## Equus caballus SLC25A10 (Solute carrier family 25 member 10)

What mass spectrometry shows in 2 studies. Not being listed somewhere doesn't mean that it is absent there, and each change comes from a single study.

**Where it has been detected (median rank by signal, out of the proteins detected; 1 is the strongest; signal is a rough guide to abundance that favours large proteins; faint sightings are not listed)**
• left ventricle | no. 1500 of 2700 (1 study)
• left atrium | no. 1600 of 3100 (1 study)
• right atrium | no. 1800 of 3000 (1 study)
• superficial digital flexor tendon | no. 3000 of 4600 (1 study)